Homo sapiens HMG box-containing protein 1 (HBP1)

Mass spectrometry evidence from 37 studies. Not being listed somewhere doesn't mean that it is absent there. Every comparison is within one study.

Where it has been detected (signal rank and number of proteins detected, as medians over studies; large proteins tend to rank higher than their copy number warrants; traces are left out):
  KMS-34 cells; no. 3300 of 4700 (1 study)
  iPSC-derived cardiomyocytes; no. 5700 of 11000 (1 study)
  22Rv1 cells; no. 4700 of 7300 (1 study)
  lymphoma cell lines; no. 5700 of 9100 (1 study)
  D283 Med cells; no. 6600 of 9600 (1 study)

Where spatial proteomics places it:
  nucleus; NCI-H1568 cells, NCI-H1975 cells, NCI-H2009 cells
  high-density nucleosol, including ribosome; HCC827 cells, U251 cells

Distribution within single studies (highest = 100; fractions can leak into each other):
  HCC1187 cells 100, HCC1569 cells 99, MCF7 cells 98, HCC70 cells 85, down to HCC1954 cells 49
  SUM185PE cells 100, HCC1599 cells 78, HCC2157 cells 69, HCC1937 cells 47, down to MDA-MB-453 cells 40
  MHH-CALL-4 cells 100, COG-LL-355h cells 87, TMD5 cells 81, COG-LL-319h cells 78, down to Jurkat cells 26

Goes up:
  human 1BR3-hTERT immortalized fibroblasts; 6 Gy irradiation (48 h) vs untreated, in PBRM1 knockout cells: 2.8x (n=2)
  human A431 epidermoid carcinoma cells; gefitinib (48 h) vs untreated, both with control siRNA: 1.5x (n=3)
  human A431 epidermoid carcinoma cells; gefitinib (48 h) vs untreated, both with BCL6 siRNA: 1.3x (n=3)
  human ALL-SIL T-cell acute lymphoblastic leukemia cells; triciribine (6 h) vs DMSO (6 h): 1.9x (n=4)
  cultured human cells (FamB set); Torin vs DMSO: 1.9x (n=4)
  cultured human cells (FamB set); Torin plus ATR inhibitor vs Torin alone: 1.6x (n=4)
  FACS-sorted erythroid cells from in vitro differentiation of human CD34+ hematopoietic stem and progenitor cells; orthochromatic stage vs polychromatophilic stage: 2.1x (n=4)
  human HFFF-TERT fibroblasts; MG132 (from 2 h after infection) vs no MG132, in vaccinia virus infection at 12 h: 3.1x (n=3)
  human HMC3 microglial cells; Torin2 (24 h) vs DMSO: 3.1x (n=3)
  human HT-1080 fibrosarcoma cells; elesclomol with CuCl2 vs vehicle (DMSO): 9.7x (n=3)
  human HT-1080 fibrosarcoma cells; RSL3 vs vehicle (DMSO): 1.6x (n=3)
  human IMR90 lung fibroblasts; replicative senescence vs proliferative, both treated with 8 uM Bortezomib for 4 h: 1.7x (n=4)
  human IMR90 lung fibroblasts; 8 uM Bortezomib (4 h) vs untreated, proliferative cells: quantified only in Prolif. + Bortezomib (n=4)
  human KASUMI-10 acute lymphoblastic leukemia cells; triciribine (24 h) vs DMSO (24 h): 1.7x (n=4)
  human KM-12 colorectal cancer cells; 100 nM CG-428 (2 h) vs DMSO: 2.3x (n=3)
  human KM-12 colorectal cancer cells; 100 nM CG-428 (6 h) vs DMSO: 5.6x (n=3)
  human KM-12 colorectal cancer cells; 100 nM JWJ-378 (6 h) vs DMSO: 5.9x (n=3)
  human MCF7 breast cancer cells; STARD7 shRNA knockdown vs control shRNA: 2.1x (n=3)
  human MM.1S multiple myeloma cells; palbociclib (24 h) vs DMSO: 1.8x (n=2)
  human MM.1S multiple myeloma cells; YKL-06-102 (24 h) vs DMSO: 2.1x (n=2)
  human NCI-H660 cells; compound T (48 h) vs DMSO: 1.6x (n=3)
  human P12-ICHIKAWA T-cell acute lymphoblastic leukemia cells; triciribine (24 h) vs DMSO (24 h): 1.4x (n=4)
  primary proximal tubular epithelial cells cultured from human kidney; hypoxia (1% O2, 24 h) vs normoxia (20% O2, 24 h): 1.7x (n=3)
  human SEM B-cell acute lymphoblastic leukemia cells carrying an auxin-inducible degron on CTCF; CTCF degradation by IAA (24 h) vs untreated: 1.5x (n=3)
  human SEM B-cell acute lymphoblastic leukemia cells carrying an auxin-inducible degron on CTCF; CTCF degradation by IAA (48 h) vs untreated: 1.4x (n=3)
  human SW1222 colorectal cancer cells; hypoxia vs normoxia, both at pH 6.4: 1.9x (n=3)

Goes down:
  primary B cells isolated from human peripheral blood and cultured; EBV infection (2 days) vs uninfected: 6.2x (n=3)
  primary B cells isolated from human peripheral blood and cultured; EBV infection (4 days) vs uninfected: 6x (n=3)
  primary B cells isolated from human peripheral blood and cultured; EBV infection (7 days) vs uninfected: 4.8x (n=3)
  primary B cells isolated from human peripheral blood and cultured; EBV infection (14 days) vs uninfected: 4.9x (n=3)
  primary B cells isolated from human peripheral blood and cultured; EBV infection (28 days) vs uninfected: 4.6x (n=3)
  human Calu-3 lung adenocarcinoma cells; alpha variant SARS-CoV-2 (7 days) vs not infected: 1.4x (n=3)
  human HMC3 microglial cells; narciclasine (24 h) vs DMSO: quantified only in DMSO control (n=3)
  human induced pluripotent stem cells 201B7 vs human dermal fibroblasts HDF1388 in culture; iPSC 201B7 vs parental dermal fibroblasts: quantified only in Fibroblasts (n=3)
  human JMSU1 bladder cancer cells; erdafitinib-resistant vs parental: 2.2x (n=3)
  human VCaP prostate cancer cells after 2 days in hormone-deprived medium; 1 nM R1881 for 14 h vs DMSO: 1.8x (n=3)
  human VCaP prostate cancer cells after 2 days in hormone-deprived medium; 1 nM R1881 for 28 h vs DMSO: 1.8x (n=3)

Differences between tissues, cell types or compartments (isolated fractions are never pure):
  Homo sapiens CD4+ T cells; nucleus vs cytosol, resting cells: 4.2x higher (n=3)

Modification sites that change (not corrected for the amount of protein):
  S380 phosphorylation (O60381): human BT-474 cells; 10% serum (10 min) vs untreated: 1.7x higher (n=4)
  S380 phosphorylation (O60381): human cardiac myocytes (HCM) in culture; 10% serum (10 min) vs untreated: 1.6x higher (n=4)
  S380 phosphorylation (O60381): human DLD-1 cells; 10% serum (10 min) vs untreated: 6.1x higher (n=4)
  S380 phosphorylation (O60381): human MIA PaCa-2 cells; 10% serum (10 min) vs untreated: 38x higher (n=4)
  S380 phosphorylation (O60381): human ML-1 cells; 10% serum (10 min) vs untreated: 2x higher (n=4)
  S380 phosphorylation (O60381): differentiated human SGBS adipocytes at day 12 vs human SGBS preadipocytes; differentiated adipocytes (solvent) vs preadipocytes: 2.9x higher (n=4)
  S380 phosphorylation (O60381): human skin-derived mast cells cultured from skin; SCF (8 min) vs untreated: 1.8x higher (n=3)
  S380 phosphorylation (O60381): human skin-derived mast cells cultured from foreskin tissue; SCF (8 min) vs untreated: 1.8x higher (n=3)
  S402 phosphorylation (O60381): human cardiac myocytes (HCM) in culture; 10% serum (10 min) vs untreated: 2x higher (n=4)
  S430 phosphorylation (O60381): human OVCAR5 ovarian cancer cells; cisplatin for 24 h vs untreated, V5-CT45 cells: 3.2x higher (n=4)
  T429 phosphorylation (O60381): human NCI-H358 lung cancer cells; MRTX1257 (24 h) vs DMSO: 1.4x higher (n=4)